## CORO1A (Coronin) in Oryctolagus cuniculus

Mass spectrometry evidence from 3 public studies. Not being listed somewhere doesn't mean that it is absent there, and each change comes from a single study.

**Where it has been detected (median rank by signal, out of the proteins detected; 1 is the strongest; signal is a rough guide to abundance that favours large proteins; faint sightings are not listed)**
- heart left ventricle: rank 1400 of 4300 (1 study)

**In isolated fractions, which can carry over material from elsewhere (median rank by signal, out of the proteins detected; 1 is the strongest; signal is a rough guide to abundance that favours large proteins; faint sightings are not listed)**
- brain, extracellular vesicles: rank 240 of 1600 (1 study)

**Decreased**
- serum of New Zealand rabbits depleted of albumin and IgG; 6 weeks after Schistosoma japonicum infection vs before infection: quantified only in Before infection (n=3, technical repeats)